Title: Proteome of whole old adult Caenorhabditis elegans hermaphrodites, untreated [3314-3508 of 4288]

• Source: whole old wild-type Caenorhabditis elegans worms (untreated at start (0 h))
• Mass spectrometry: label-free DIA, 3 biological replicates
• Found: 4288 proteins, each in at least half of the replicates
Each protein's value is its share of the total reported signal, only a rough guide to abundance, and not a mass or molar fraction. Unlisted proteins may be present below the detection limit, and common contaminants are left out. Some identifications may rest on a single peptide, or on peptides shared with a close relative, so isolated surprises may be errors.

rank,symbol,protein,abundance (ppm)
3314,hum-5,Myosin IA,15
3315,mrpl-32,Large ribosomal subunit protein bL32m,15
3316,tps-2,"Alpha,alpha-trehalose-phosphate synthase [UDP-forming] 2",15
3317,F45G2.10,MIP18 family protein F45G2.10,15
3318,CELE_T26C5.3,Acetyl-coenzyme A transporter 1,15
3319,CELE_Y43F8B.2,GSKIP domain-containing protein,15
3320,nep-2,Neprilysin-2,15
3321,ints-11,Integrator complex subunit 11,15
3322,C26G2.2,,15
3323,CELE_R07B7.9,Lipase_GDSL domain-containing protein,15
3324,dph-7,methylated diphthine methylhydrolase,15
3325,mrpl-38,Large ribosomal subunit protein mL38,15
3326,gtf-2h1,BSD domain-containing protein,15
3327,CELE_Y65A5A.2,Glycoprotein,15
3328,CELE_Y7A9A.1,Gamma-glutamyltranspeptidase 1,15
3329,rfp-1,E3 ubiquitin-protein ligase bre-1,15
3330,CELE_D2045.9,Glycosyltransferase 25 family member,15
3331,mrps-23,Small ribosomal subunit protein mS23,15
3332,sars-2,serine--tRNA ligase,15
3333,CELE_T22C1.6,Transport and Golgi organization protein 1 homolog,15
3334,hpo-27,Maestro heat-like repeat-containing protein family member 1 homolog,15
3335,vps-36,Vacuolar protein-sorting-associated protein 36,15
3336,ctl-3,Catalase,15
3337,fdps-1,Farnesyl pyrophosphate synthase,15
3338,bam-2,Neurexin-related protein bam-2,15
3339,spe-48,UBA domain-containing protein,15
3340,pvf-1,Platelet-derived growth factor (PDGF) family profile domain-containing protein,15
3341,CELE_T04A11.2,Phenazine biosynthesis-like domain-containing protein,15
3342,cdc-73,Cell division cycle protein 73,15
3343,vps-25,Vacuolar protein-sorting-associated protein 25,15
3344,CELE_T04B8.5,Solute carrier family 12 member 9,15
3345,dhp-2,Dihydropyrimidinase 2,15
3346,rbd-1,RRM domain-containing protein,15
3347,xpd-1,General transcription and DNA repair factor IIH helicase subunit XPD,15
3348,ttr-1,Transthyretin-like protein 1,15
3349,mlcd-1,"Malonyl-CoA decarboxylase, mitochondrial",15
3350,M142.8,Protein-lysine N-methyltransferase M142.8,15
3351,oxa-1,Membrane insertase YidC/Oxa/ALB C-terminal domain-containing protein,15
3352,flp-28,FMRF-Like Peptide,15
3353,CELE_T25D3.3,Tryptophan synthase beta chain-like PALP domain-containing protein,15
3354,CELE_Y71H2B.5,Aminotran_5 domain-containing protein,15
3355,B0393.9,Insulin/EGF-Receptor L Domain protein,15
3356,CELE_R02F2.7,Myb-binding protein 1A-like protein,15
3357,cwf-19L1,CWF19-like protein 1 homolog,15
3358,prp-31,U4/U6 small nuclear ribonucleoprotein Prp31,15
3359,slc-9b.1,Cation/H+ exchanger transmembrane domain-containing protein,15
3360,CELE_M01G12.9,Decapping nuclease,15
3361,mrps-5,Small ribosomal subunit protein uS5m,15
3362,C45G9.6,Uncharacterized protein C45G9.6,15
3363,CELE_T21F4.1,,15
3364,CELE_F02E9.1,Vacuolar ATPase assembly protein VMA22,15
3365,CELE_F36A2.9,SGNH_hydro domain-containing protein,15
3366,thk-1,Thymidine kinase,15
3367,CELE_H28G03.2,WW domain-binding protein 11,15
3368,cah-6,Carbonic anhydrase,15
3369,dro-1,Protein Dr1,15
3370,syf-3,Pre-mRNA-splicing factor Syf1/CRNKL1-like C-terminal HAT-repeats domain-containing protein,15
3371,nmrk-1,Molybdopterin synthase catalytic subunit,15
3372,dtmk-1,Thymidylate kinase,15
3373,rep-1,Rab proteins geranylgeranyltransferase component A 1,15
3374,ttc-1,TPR_REGION domain-containing protein,15
3375,clec-218,C-type lectin domain-containing protein,15
3376,elo-5,Long chain fatty acid elongase 5,15
3377,cest-9.1,Carboxylesterase type B domain-containing protein,15
3378,pges-2,Prostaglandin E synthase 2,15
3379,cyb-1,G2/mitotic-specific cyclin-B1,15
3380,gck-1,Germinal center kinase 1,15
3381,xrn-1,5'-3' exoribonuclease 1,15
3382,nsun-1,26S rRNA (cytosine-C(5))-methyltransferase nsun-1,15
3383,hmp-1,Alpha-catenin-like protein hmp-1,15
3384,pgp-3,Multidrug resistance protein pgp-3,15
3385,tiar-2,RRM domain-containing protein,15
3386,poml-3,SMP-30/Gluconolactonase/LRE-like region domain-containing protein,15
3387,C31H5.6,BAAT/acyl-CoA thioester hydrolase protein,15
3388,CELE_F22B8.7,MOSC domain-containing protein,15
3389,acp-7,ACid Phosphatase family,15
3390,C47B2.9,RNA-binding S4 domain-containing protein,15
3391,spn-4,PIP-1,15
3392,mig-22,Chondroitin sulfate synthase mig-22,15
3393,ufl-1,E3 UFM1-protein ligase 1 homolog,15
3394,cec-7,Chromo domain-containing protein,15
3395,fcp-1,RNA polymerase II subunit A C-terminal domain phosphatase,14
3396,lim-8,PDZ domain-containing protein,14
3397,ech-1.1,"Trifunctional enzyme subunit alpha, mitochondrial",14
3398,nhr-49,Nuclear hormone receptor family member nhr-49,14
3399,spi-4,TIL domain-containing protein,14
3400,eif-2bdelta,Translation initiation factor eIF2B subunit delta,14
3401,CELE_F30F8.9,Letm1 RBD domain-containing protein,14
3402,C13B4.1,DOMON domain-containing protein,14
3403,fubl-3,K Homology domain-containing protein,14
3404,CELE_F31D4.2,Sugar phosphate phosphatase,14
3405,nsun-5,26S rRNA (cytosine-C(5))-methyltransferase nsun-5,14
3406,nrf-6,Nose resistant to fluoxetine protein 6,14
3407,eelo-1,Early ELOngation arrest,14
3408,CELE_F25H8.2,H/ACA ribonucleoprotein complex non-core subunit NAF1,14
3409,CELE_T04A8.8,Rad60/SUMO-like domain-containing protein,14
3410,xdh-1,xanthine dehydrogenase,14
3411,chk-1,Serine/threonine-protein kinase chk-1,14
3412,ubxn-4,UBX domain-containing protein 4,14
3413,hda-10,Histone deacetylase domain-containing protein,14
3414,dod-3,Downstream Of DAF-16 (Regulated by DAF-16),14
3415,ZK632.2,Uncharacterized protein ZK632.2,14
3416,hex-3,beta-N-acetylhexosaminidase,14
3417,CELE_Y57A10A.13,3'-5' exonuclease domain-containing protein,14
3418,hid-1,HID-1,14
3419,kdin-1,KAP NTPase domain-containing protein,14
3420,B0310.1,Uncharacterized protein B0310.1,14
3421,dpy-26,Condensin complex subunit dpy-26,14
3422,fecl-1,FErroChelatase-Like,14
3423,dhod-1,"Dihydroorotate dehydrogenase (quinone), mitochondrial",14
3424,trpp-8,Trafficking protein particle complex subunit 8,14
3425,CELE_F02D8.4,Peptidase M14 carboxypeptidase A domain-containing protein,14
3426,him-3,HORMA domain-containing protein,14
3427,CELE_F10E7.6,Uncharacterized protein,14
3428,herc-1,HECT domain-containing protein,14
3429,CELE_F53F1.3,NADP-dependent oxidoreductase domain-containing protein,14
3430,pitr-1,Phosphate transporter,14
3431,rrsr-1,Ribosome biogenesis regulatory protein homolog,14
3432,disl-2,DIS3-like exonuclease 2,14
3433,metr-1,Probable methionine synthase,14
3434,rfk-1,riboflavin kinase,14
3435,syf-1,Pre-mRNA-splicing factor SYF1,14
3436,mtm-3,"Phosphatidylinositol-3,5-bisphosphate 3-phosphatase MTMR3",14
3437,rtfo-1,RNA polymerase-associated protein RTF1 homolog,14
3438,B0495.5,Uncharacterized protein B0495.5,14
3439,slc-30a5,Proton-coupled zinc antiporter SLC30A5,14
3440,lsm-5,U6 snRNA-associated Sm-like protein LSm5,14
3441,lmd-3,Oxidation resistance protein 1,14
3442,idpc-4,"Intrinsically Disordered Protein, class C",14
3443,T05H10.4,Uncharacterized protein T05H10.4,14
3444,mep-1,MOG interacting and ectopic P-granules protein 1,14
3445,cyp-34a8,CYtochrome P450 family,14
3446,cest-1.2,Carboxylic ester hydrolase,14
3447,C09G9.1,GtrA-like protein domain-containing protein,14
3448,CELE_H40L08.1,UBX domain-containing protein,14
3449,der-2,Derlin-2,14
3450,moag-4,Modifier of protein aggregation 4,14
3451,catp-8,Probable manganese-transporting ATPase catp-8,14
3452,exos-2,Exosome complex component RRP4 homolog,14
3453,CELE_ZK355.8,Lipoprotein,14
3454,cpin-1,Amidohydrolase-related domain-containing protein,14
3455,C01G10.9,Methylthioribose-1-phosphate isomerase,14
3456,tcab-1,WD_REPEATS_REGION domain-containing protein,14
3457,ZK688.5,Uncharacterized protein ZK688.5,14
3458,mrps-18.c,"28S ribosomal protein S18c, mitochondrial",14
3459,nhx-2,Na(+)/H(+) exchanger protein 2,14
3460,ntl-4,CCR4-NOT transcription complex subunit 4,14
3461,mrps-11,Ribosomal protein S11,14
3462,bigr-1,HAD family phosphatase,14
3463,CELE_Y57G11A.4,DOMON domain-containing protein,14
3464,usp-39,Ubiquitin carboxyl-terminal hydrolase 39,14
3465,syp-4,Synaptonemal complex protein 4,14
3466,pnk-1,pantothenate kinase,14
3467,CELE_Y49E10.18,Fungal lipase-type domain-containing protein,14
3468,CELE_Y38E10A.24,Complex I-B12,14
3469,eif-2bepsilon,Translation initiation factor eIF2B subunit epsilon,14
3470,B0035.13,Fungal lipase-type domain-containing protein,13
3471,mrpl-37,Large ribosomal subunit protein mL37,13
3472,C39B5.5,Cystatin domain-containing protein,13
3473,mtq-2,Methyltransferase HEMK2,13
3474,CELE_ZK228.4,N-acetyltransferase domain-containing protein,13
3475,vti-1,t-SNARE coiled-coil homology domain-containing protein,13
3476,CELE_T20F5.6,RING-type domain-containing protein,13
3477,sqrd-1,"Sulfide:quinone oxidoreductase, mitochondrial",13
3478,cogc-4,Conserved oligomeric Golgi complex subunit 4,13
3479,gtf-2f1,Transcription initiation factor IIF subunit alpha,13
3480,CELE_T05C3.6,PLD phosphodiesterase domain-containing protein,13
3481,dnj-1,DnaJ homolog subfamily B member 1,13
3482,cyk-4,Rac GTPase-activating protein 1,13
3483,CELE_H06H21.8,CHK kinase-like domain-containing protein,13
3484,msp-78,Major sperm protein 78,13
3485,cnnm-1,Metal transporter cnnm-1,13
3486,golg-2,Golgin subfamily A conserved domain-containing protein,13
3487,evl-18,Cell division control protein 45 homolog,13
3488,klp-18,Kinesin motor domain-containing protein,13
3489,mdt-8,Mediator of RNA polymerase II transcription subunit 8,13
3490,obr-3,PH domain-containing protein,13
3491,cps-6,"Endonuclease G, mitochondrial",13
3492,xpo-3,Exportin-T,13
3493,trd-1,Tetratricopeptide repeat-containing protein trd-1,13
3494,mppb-1,Mitochondrial-processing peptidase subunit beta,13
3495,imb-2,Importin N-terminal domain-containing protein,13
3496,C07E3.3,SH2 domain-containing protein,13
3497,gly-3,Polypeptide N-acetylgalactosaminyltransferase 3,13
3498,CELE_Y62E10A.6,"NADPH:adrenodoxin oxidoreductase, mitochondrial",13
3499,egc-2,CCHC-type domain-containing protein,13
3500,mrpl-4,Large ribosomal subunit protein uL4m,13
3501,col-143,Nematode cuticle collagen N-terminal domain-containing protein,13
3502,git-1,Arf-GAP domain-containing protein,13
3503,CELE_Y25C1A.7,Protein YIPF,13
3504,qns-1,Glutamine-dependent NAD(+) synthetase,13
3505,cas-2,C-CAP/cofactor C-like domain-containing protein,13
3506,mrp-1,ABC-type glutathione-S-conjugate transporter,13
3507,CELE_R11H6.5,DZF domain-containing protein,13
3508,mrpl-9,Large ribosomal subunit protein bL9m,13